Os02g0113800, Os02g0113800 protein, Oryza sativa

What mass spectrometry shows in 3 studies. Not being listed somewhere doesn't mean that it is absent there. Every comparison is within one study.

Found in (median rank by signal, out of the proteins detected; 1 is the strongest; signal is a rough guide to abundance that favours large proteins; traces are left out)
shoot  rank 1500 of 4300 (1 study)
shoot (Oryza sativa with Rhizoctonia solani)  rank 1600 of 4300 (1 study)
seed  rank 2400 of 6000 (1 study)
leaf  rank 3400 of 7000 (2 studies, 2900 to 3800)